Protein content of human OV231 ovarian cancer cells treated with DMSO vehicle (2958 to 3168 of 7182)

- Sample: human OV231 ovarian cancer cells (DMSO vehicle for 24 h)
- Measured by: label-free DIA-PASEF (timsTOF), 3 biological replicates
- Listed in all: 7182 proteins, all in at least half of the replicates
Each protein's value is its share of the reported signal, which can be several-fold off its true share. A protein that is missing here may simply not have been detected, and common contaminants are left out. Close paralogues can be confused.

Gene	Protein id	Protein	Share (ppm)	Detected in
FPGS	Q05932	Folylpolyglutamate synthase, mitochondrial	48	3/3
CALCOCO2	Q13137	Calcium-binding and coiled-coil domain-containing protein 2	48	3/3
PHF2	O75151	Lysine-specific demethylase PHF2	48	3/3
UQCC2	Q9BRT2	Ubiquinol-cytochrome c reductase complex assembly factor 2	48	3/3
MACROD1	Q9BQ69	ADP-ribose glycohydrolase MACROD1	48	3/3
TMEM19	Q96HH6	Transmembrane protein 19	48	3/3
TRAFD1	O14545	TRAF-type zinc finger domain-containing protein 1	48	3/3
CHLSN	Q9BRJ6	Protein cholesin	48	3/3
PI4K2A	Q9BTU6	Phosphatidylinositol 4-kinase type 2-alpha	48	3/3
ALDH6A1	Q02252	Methylmalonate-semialdehyde/malonate-semialdehyde dehydrogenase [acylating], mitochondrial	48	3/3
RPAP3	Q9H6T3	RNA polymerase II-associated protein 3	48	3/3
UBA6	A0AVT1	Ubiquitin-like modifier-activating enzyme 6	48	3/3
SAP30	O75446	Histone deacetylase complex subunit SAP30	48	3/3
MT-ATP6	P00846	ATP synthase F(0) complex subunit a	48	3/3
EIF2B3	Q9NR50	Translation initiation factor eIF2B subunit gamma	48	3/3
SHROOM2	Q13796	Protein Shroom2	48	3/3
SIX1	Q15475	Homeobox protein SIX1	48	3/3
QPRT	Q15274	Nicotinate-nucleotide pyrophosphorylase [carboxylating]	48	3/3
RIOX2	Q8IUF8	Ribosomal oxygenase 2	48	3/3
PSMD5	Q16401	26S proteasome non-ATPase regulatory subunit 5	48	3/3
CTPS2	Q9NRF8	CTP synthase 2	48	3/3
TCF25	Q9BQ70	Ribosome quality control complex subunit TCF25	48	3/3
CACTIN	Q8WUQ7	Splicing factor Cactin	48	3/3
MYO5A	Q9Y4I1	Unconventional myosin-Va	48	3/3
CFL2	Q9Y281	Cofilin-2	48	3/3
PDP1	Q9P0J1	[Pyruvate dehydrogenase [acetyl-transferring]]-phosphatase 1, mitochondrial	48	3/3
MAGED1	Q9Y5V3	Melanoma-associated antigen D1	48	3/3
TYW1	Q9NV66	S-adenosyl-L-methionine-dependent tRNA 4-demethylwyosine synthase TYW1	48	3/3
COX11	Q9Y6N1	Cytochrome c oxidase assembly protein COX11, mitochondrial	48	3/3
USP36	Q9P275	Ubiquitin carboxyl-terminal hydrolase 36	48	3/3
VASP	P50552	Vasodilator-stimulated phosphoprotein	48	3/3
POLG2	Q9UHN1	DNA polymerase subunit gamma-2	48	3/3
DNAAF5	Q86Y56	Dynein axonemal assembly factor 5	47	3/3
FUCA1	P04066	Tissue alpha-L-fucosidase	47	3/3
DNAH2	Q9P225	Dynein axonemal heavy chain 2	47	3/3
BLMH	Q13867	Bleomycin hydrolase	47	3/3
GCLM	P48507	Glutamate--cysteine ligase regulatory subunit	47	3/3
MKRN2	Q9H000	E3 ubiquitin-protein ligase makorin-2	47	3/3
IMPA2	O14732	Inositol monophosphatase 2	47	3/3
MST1R	Q04912	Macrophage-stimulating protein receptor	47	3/3
DHX16	O60231	Pre-mRNA-splicing factor ATP-dependent RNA helicase DHX16	47	3/3
GTF3C1	Q12789	General transcription factor 3C polypeptide 1	47	3/3
UBE4A	Q14139	Ubiquitin conjugation factor E4 A	47	3/3
KYAT3	Q6YP21	Kynurenine--oxoglutarate transaminase 3	47	3/3
CHCHD1	Q96BP2	Small ribosomal subunit protein mS37	47	3/3
GPAM	Q9HCL2	Glycerol-3-phosphate acyltransferase 1, mitochondrial	47	3/3
FLVCR1	Q9Y5Y0	Choline/ethanolamine transporter FLVCR1	47	3/3
RBM45	Q8IUH3	RNA-binding protein 45	47	3/3
MED15	Q96RN5	Mediator of RNA polymerase II transcription subunit 15	47	3/3
MT-ND5	P03915	NADH-ubiquinone oxidoreductase chain 5	47	3/3
PCID2	Q5JVF3	PCI domain-containing protein 2	47	3/3
RNMT	O43148	mRNA cap guanine-N(7) methyltransferase	47	3/3
SMARCA4	P51532	SWI/SNF-related matrix-associated actin-dependent regulator of chromatin subfamily A member 4	47	3/3
MMGT1	Q8N4V1	ER membrane protein complex subunit 5	47	3/3
AFG2B	Q9BVQ7	ATPase family gene 2 protein homolog B	47	3/3
ABCB10	Q9NRK6	ATP-binding cassette sub-family B member 10, mitochondrial	47	3/3
SLC25A32	Q9H2D1	Solute carrier family 25 member 32	47	3/3
MIER1	Q8N108	Mesoderm induction early response protein 1	47	3/3
EMC6	Q9BV81	ER membrane protein complex subunit 6	47	3/3
LIMA1	Q9UHB6	LIM domain and actin-binding protein 1	47	3/3
PIK3R4	Q99570	Phosphoinositide 3-kinase regulatory subunit 4	47	3/3
GPSM2	P81274	G-protein-signaling modulator 2	46	3/3
EDEM3	Q9BZQ6	ER degradation-enhancing alpha-mannosidase-like protein 3	46	3/3
IRGQ	Q8WZA9	Immunity-related GTPase family Q protein	46	3/3
SLC25A51	Q9H1U9	Mitochondrial nicotinamide adenine dinucleotide transporter SLC25A51	46	3/3
CDKAL1	Q5VV42	Threonylcarbamoyladenosine tRNA methylthiotransferase	46	3/3
CLUH	O75153	Clustered mitochondria protein homolog	46	3/3
UBE2M	P61081	NEDD8-conjugating enzyme Ubc12	46	3/3
CCZ1B/CCZ1	P86790	Vacuolar fusion protein CCZ1 homolog B	46	3/3
RETSAT	Q6NUM9	All-trans-retinol 13,14-reductase	46	3/3
GTPBP6	O43824	Putative GTP-binding protein 6	46	3/3
XPR1	Q9UBH6	Solute carrier family 53 member 1	46	3/3
ACADS	P16219	Short-chain specific acyl-CoA dehydrogenase, mitochondrial	46	3/3
PAXBP1	Q9Y5B6	PAX3- and PAX7-binding protein 1	46	3/3
RSRC1	Q96IZ7	Serine/Arginine-related protein 53	46	3/3
TWF2	Q6IBS0	Twinfilin-2	46	3/3
MALSU1	Q96EH3	Mitochondrial assembly of ribosomal large subunit protein 1	46	3/3
SIN3A	Q96ST3	Paired amphipathic helix protein Sin3a	46	3/3
TSPYL1	Q9H0U9	Testis-specific Y-encoded-like protein 1	46	3/3
SERINC1	Q9NRX5	Serine incorporator 1	46	3/3
NSMCE1	Q8WV22	Non-structural maintenance of chromosomes element 1 homolog	46	3/3
RHBDD2	Q6NTF9	Rhomboid domain-containing protein 2	46	3/3
FLNB	O75369	Filamin-B	46	3/3
ANO6	Q4KMQ2	Anoctamin-6	46	3/3
PCNP	Q8WW12	PEST proteolytic signal-containing nuclear protein	46	3/3
PRKAA1	Q13131	5'-AMP-activated protein kinase catalytic subunit alpha-1	46	3/3
NCKIPSD	Q9NZQ3	NCK-interacting protein with SH3 domain	46	3/3
UBE2J1	Q9Y385	Ubiquitin-conjugating enzyme E2 J1	46	3/3
ISOC2	Q96AB3	Isochorismatase domain-containing protein 2	46	3/3
TMEM63B	Q5T3F8	Mechanosensitive cation channel TMEM63B	46	3/3
SPOUT1	Q5T280	28S rRNA (uridine-N(3))-methyltransferase	46	3/3
AK1	P00568	Adenylate kinase isoenzyme 1	46	3/3
MLLT10	P55197	Protein AF-10	46	3/3
PPFIA1	Q13136	Liprin-alpha-1	46	3/3
MAVS	Q7Z434	Mitochondrial antiviral-signaling protein	46	3/3
AP3M1	Q9Y2T2	AP-3 complex subunit mu-1	46	3/3
ACBD5	Q5T8D3	Acyl-CoA-binding domain-containing protein 5	46	3/3
TPD52L2	O43399	Tumor protein D54	46	3/3
NCAPH	Q15003	Condensin complex subunit 2	46	3/3
PCCB	P05166	Propionyl-CoA carboxylase beta chain, mitochondrial	46	3/3
PREPL	Q4J6C6	Prolyl endopeptidase-like	46	3/3
FAM174B	Q3ZCQ3	Membrane protein FAM174B	46	3/3
SPP1	P10451	Osteopontin	46	3/3
PDCD10	Q9BUL8	Programmed cell death protein 10	46	3/3
SALL4	Q9UJQ4	Sal-like protein 4	46	3/3
ATP13A3	Q9H7F0	Polyamine-transporting ATPase 13A3	46	3/3
FIBP	O43427	Acidic fibroblast growth factor intracellular-binding protein	45	3/3
GMPR2	Q9P2T1	GMP reductase 2	45	3/3
STAG1	Q8WVM7	Cohesin subunit SA-1	45	3/3
LRBA	P50851	Lipopolysaccharide-responsive and beige-like anchor protein	45	3/3
ATP11C	Q8NB49	Phospholipid-transporting ATPase IG	45	3/3
MRPS10	P82664	Small ribosomal subunit protein uS10m	45	3/3
MBNL1	Q9NR56	Muscleblind-like protein 1	45	3/3
PTK2	Q05397	Focal adhesion kinase 1	45	3/3
SERPINB6	P35237	Serpin B6	45	3/3
MRPL21	Q7Z2W9	Large ribosomal subunit protein bL21m	45	3/3
PPP5C	P53041	Serine/threonine-protein phosphatase 5	45	3/3
LMF1	Q96S06	Lipase maturation factor 1	45	3/3
ZFYVE16	Q7Z3T8	Zinc finger FYVE domain-containing protein 16	45	3/3
MTIF3	Q9H2K0	Translation initiation factor IF-3, mitochondrial	45	3/3
TRUB1	Q8WWH5	Pseudouridylate synthase TRUB1	45	3/3
PSMD14	O00487	26S proteasome non-ATPase regulatory subunit 14	45	3/3
CUL4A	Q13619	Cullin-4A	45	3/3
POM121	Q96HA1	Nuclear envelope pore membrane protein POM 121	45	3/3
NCSTN	Q92542	Nicastrin	45	3/3
RBMS1	P29558	RNA-binding motif, single-stranded-interacting protein 1	45	3/3
PUS1	Q9Y606	Pseudouridylate synthase 1 homolog	45	3/3
HIGD1A	Q9Y241	HIG1 domain family member 1A, mitochondrial	45	3/3
PXMP2	Q9NR77	Peroxisomal membrane protein 2	45	3/3
CHCHD2	Q9Y6H1	Coiled-coil-helix-coiled-coil-helix domain-containing protein 2	45	3/3
DAXX	Q9UER7	Death domain-associated protein 6	45	3/3
TSG101	Q99816	Tumor susceptibility gene 101 protein	45	3/3
DBNL	Q9UJU6	Drebrin-like protein	45	3/3
ACTR10	Q9NZ32	Actin-related protein 10	45	3/3
GLCE	O94923	D-glucuronyl C5-epimerase	45	3/3
MAPK3	P27361	Mitogen-activated protein kinase 3	45	3/3
HSPBP1	Q9NZL4	Hsp70-binding protein 1	45	3/3
DCBLD1	Q8N8Z6	Discoidin, CUB and LCCL domain-containing protein 1	45	3/3
TCF20	Q9UGU0	Transcription factor 20	45	3/3
TUBG1	P23258	Tubulin gamma-1 chain	45	3/3
SUZ12	Q15022	Polycomb protein SUZ12	45	3/3
LYPLA2	O95372	Acyl-protein thioesterase 2	45	3/3
CASK	O14936	Peripheral plasma membrane protein CASK	45	3/3
CLN8	Q9UBY8	Protein CLN8	45	3/3
TBCB	Q99426	Tubulin-folding cofactor B	45	3/3
AKR7A2	O43488	Aflatoxin B1 aldehyde reductase member 2	45	3/3
VPS72	Q15906	Vacuolar protein sorting-associated protein 72 homolog	45	3/3
ORC5	O43913	Origin recognition complex subunit 5	45	3/3
RNF149	Q8NC42	E3 ubiquitin-protein ligase RNF149	45	3/3
HOOK1	Q9UJC3	Protein Hook homolog 1	44	3/3
DHDDS	Q86SQ9	Dehydrodolichyl diphosphate synthase complex subunit DHDDS	44	3/3
GPR108	Q9NPR9	Protein GPR108	44	3/3
CCPG1	Q9ULG6	Cell cycle progression protein 1	44	3/3
UROD	P06132	Uroporphyrinogen decarboxylase	44	3/3
TRIM26	Q12899	Tripartite motif-containing protein 26	44	3/3
QKI	Q96PU8	KH domain-containing RNA-binding protein QKI	44	3/3
SRBD1	Q8N5C6	S1 RNA-binding domain-containing protein 1	44	3/3
TRMT11	Q7Z4G4	tRNA (guanine(10)-N(2))-methyltransferase TRMT11	44	3/3
CHRAC1	Q9NRG0	Chromatin accessibility complex protein 1	44	3/3
UBAP2L	Q14157	Ubiquitin-associated protein 2-like	44	3/3
SLC25A46	Q96AG3	Mitochondrial outer membrane protein SLC25A46	44	3/3
TMEM192	Q8IY95	Transmembrane protein 192	44	3/3
SGMS2	Q8NHU3	Phosphatidylcholine:ceramide cholinephosphotransferase 2	44	3/3
NEMF	O60524	Ribosome quality control complex subunit NEMF	44	3/3
EFR3B	Q9Y2G0	Protein EFR3 homolog B	44	3/3
LRP1	Q07954	Prolow-density lipoprotein receptor-related protein 1	44	3/3
RAI1	Q7Z5J4	Retinoic acid-induced protein 1	44	3/3
LCP1	P13796	Plastin-2	44	3/3
NPR1	P16066	Atrial natriuretic peptide receptor 1	44	2/3
IGSF8	Q969P0	Immunoglobulin superfamily member 8	44	3/3
NRDC	O43847	Nardilysin	44	3/3
TOMM34	Q15785	Mitochondrial import receptor subunit TOM34	44	3/3
DMAP1	Q9NPF5	DNA methyltransferase 1-associated protein 1	44	3/3
RPUSD3	Q6P087	Mitochondrial mRNA pseudouridine synthase RPUSD3	44	3/3
TCAF2	A6NFQ2	TRPM8 channel-associated factor 2	44	3/3
HPRT1	P00492	Hypoxanthine-guanine phosphoribosyltransferase	44	3/3
FLII	Q13045	Protein flightless-1 homolog	44	3/3
LGALS3	P17931	Galectin-3	44	3/3
PCDHB10/PCDHB9	Q9UN67	Protocadherin beta-10	44	3/3
GNAQ	P50148	Guanine nucleotide-binding protein G(q) subunit alpha	44	3/3
OCLN	Q16625	Occludin	44	3/3
CTSZ	Q9UBR2	Cathepsin Z	44	3/3
VTI1B	Q9UEU0	Vesicle transport through interaction with t-SNAREs homolog 1B	44	3/3
MTO1	Q9Y2Z2	5-taurinomethyluridine-[tRNA] synthase subunit MTO1, mitochondrial	44	3/3
PRPS1	P60891	Ribose-phosphate pyrophosphokinase 1	44	3/3
H6PD	O95479	GDH/6PGL endoplasmic bifunctional protein	44	3/3
ARPC3	O15145	Actin-related protein 2/3 complex subunit 3	44	3/3
PRIM1	P49642	DNA primase small subunit	44	3/3
WDR6	Q9NNW5	tRNA (34-2'-O)-methyltransferase regulator WDR6	44	3/3
GLRX2	Q9NS18	Glutaredoxin-2, mitochondrial	44	3/3
CDK9	P50750	Cyclin-dependent kinase 9	44	3/3
RAP1A	P62834	Ras-related protein Rap-1A	44	3/3
SURF6	O75683	Surfeit locus protein 6	44	3/3
ATP5MJ	P56378	ATP synthase F(0) complex subunit j, mitochondrial	43	3/3
ECHDC1	Q9NTX5	Ethylmalonyl-CoA decarboxylase	43	3/3
DOCK9	Q9BZ29	Dedicator of cytokinesis protein 9	43	3/3
TATDN1	Q6P1N9	Deoxyribonuclease TATDN1	43	3/3
CFAP20	Q9Y6A4	Cilia- and flagella-associated protein 20	43	3/3
SLC39A10	Q9ULF5	Zinc transporter ZIP10	43	3/3
SNX2	O60749	Sorting nexin-2	43	3/3
GOSR1	O95249	Golgi SNAP receptor complex member 1	43	3/3
SCD5	Q86SK9	Stearoyl-CoA desaturase 5	43	3/3
GALC	P54803	Galactocerebrosidase	43	3/3
RAB24	Q969Q5	Ras-related protein Rab-24	43	3/3
MRM1	Q6IN84	rRNA methyltransferase 1, mitochondrial	43	3/3
TNFRSF10B	O14763	Tumor necrosis factor receptor superfamily member 10B	43	3/3
INTS6	Q9UL03	Integrator complex subunit 6	43	3/3
UBE2V2	Q15819	Ubiquitin-conjugating enzyme E2 variant 2	43	3/3
PPP4C	P60510	Serine/threonine-protein phosphatase 4 catalytic subunit	43	3/3
AP3B1	O00203	AP-3 complex subunit beta-1	43	3/3
SEPTIN9	Q9UHD8	Septin-9	43	3/3